Vitis vinifera VIT_08s0040g01140 (Carboxypeptidase)

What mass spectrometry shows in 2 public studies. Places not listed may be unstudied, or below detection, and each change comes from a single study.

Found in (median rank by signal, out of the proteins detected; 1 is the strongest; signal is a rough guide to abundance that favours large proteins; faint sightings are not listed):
- leaf petiole	#320 of 3900 (1 study)
- leaf petiole (Vitis vinifera with Grapevine red blotch virus)	#470 of 4000 (1 study)
- berry mesocarp	#670 of 1400 (1 study)

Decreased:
- berry mesocarp of Niagara Rosada grapevine; veraison vs pre-veraison: 12× (n=3)
- berry mesocarp of Niagara Rosada grapevine; post-veraison vs pre-veraison: 8.1× (n=3)